Mitochondrial single-stranded binding protein 2 (At3g18580) in Arabidopsis thaliana [AT3G18580]

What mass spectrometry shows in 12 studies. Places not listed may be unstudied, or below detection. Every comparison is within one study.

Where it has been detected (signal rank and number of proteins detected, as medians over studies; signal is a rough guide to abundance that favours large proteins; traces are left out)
* cultured cells — no. 1200 of 4700 (2 studies, 690 to 1600)
* whole plant — no. 2300 of 7700 (2 studies, 2000 to 2600)
* cell suspension culture — no. 2400 of 4800 (1 study)
* root — no. 3600 of 7300 (2 studies, 3200 to 4000)
* seedling — no. 3400 of 5700 (4 studies, 2000 to 3500)

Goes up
* ciaf1-1 mutant vs wild type Col-0 — leaves of mature rosette of Arabidopsis thaliana — 1.6-fold (n=2)

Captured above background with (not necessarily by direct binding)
* mtIF3-HA pull-down vs wild-type control pull-down — anti-HA pull-downs from mitochondria purified from Arabidopsis thaliana — 9-fold (n=2)